## Cricetulus griseus Tubulin-specific chaperone A (I79_004625)

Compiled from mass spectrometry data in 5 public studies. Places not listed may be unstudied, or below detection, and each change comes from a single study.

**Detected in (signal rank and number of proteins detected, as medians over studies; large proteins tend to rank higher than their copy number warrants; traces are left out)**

• CHO-K1 cells | #910 of 4400 (3 studies, 880 to 1200)
• CHO-K1GS cells | #2800 of 4700 (1 study)

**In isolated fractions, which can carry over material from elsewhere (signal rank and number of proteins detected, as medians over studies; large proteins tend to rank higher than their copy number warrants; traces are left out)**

• CHO cells, culture medium | #380 of 1400 (1 study)
• CHO cells, subcellular fractions pooled | #1200 of 4600 (1 study)